== AOC5 (Allene-oxide cyclase), Glycine max [F6KBT5] ==

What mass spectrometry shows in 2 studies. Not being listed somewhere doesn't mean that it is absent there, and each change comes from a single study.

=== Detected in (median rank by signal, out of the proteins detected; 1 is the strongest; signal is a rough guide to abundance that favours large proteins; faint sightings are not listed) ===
- root: #1100 of 5500 (1 study)
- leaf: #770 of 1900 (1 study)

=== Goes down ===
- flooding (2 days) vs non-flooded, in wild type [roots including hypocotyl of 4-day-old soybean seedlings, cultivar Enrei]: 1.6× (n=3)